# CHLRE_02g077850v5 – Uncharacterized protein in Chlamydomonas reinhardtii

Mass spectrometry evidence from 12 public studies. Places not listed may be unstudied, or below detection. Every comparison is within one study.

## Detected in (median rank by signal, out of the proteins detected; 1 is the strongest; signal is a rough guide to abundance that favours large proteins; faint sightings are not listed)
cultured cells | no. 880 of 2700 (8 studies, middle half 590 to 1700)

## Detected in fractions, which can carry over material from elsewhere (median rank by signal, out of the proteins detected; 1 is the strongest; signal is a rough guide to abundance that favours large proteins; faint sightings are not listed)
culture medium | no. 12 of 450 (1 study)
cultured cells, extracellular vesicles | no. 57 of 1400 (1 study)
cultured cells, membranes | no. 240 of 1800 (1 study)
cultured cells, thylakoids | no. 540 of 2200 (1 study)

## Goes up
very low CO2 (24 h) vs high CO2, in wild type [Chlamydomonas reinhardtii CC-4349 cells grown photoautotrophically]: 1.7-fold (n=6)